# ENSRNOG00000070810, Ig-like domain-containing protein, Rattus norvegicus

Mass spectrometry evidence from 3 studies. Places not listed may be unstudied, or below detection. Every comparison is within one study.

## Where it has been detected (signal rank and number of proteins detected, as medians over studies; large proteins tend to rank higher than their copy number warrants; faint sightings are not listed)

urine — #250 of 1900 (1 study)
heart — #4000 of 6700 (1 study)

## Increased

bile acid diet (1% w/w, 10 days) vs control diet [colonic epithelial cells isolated from male Wistar Munich rats]: 1.4x (n=5)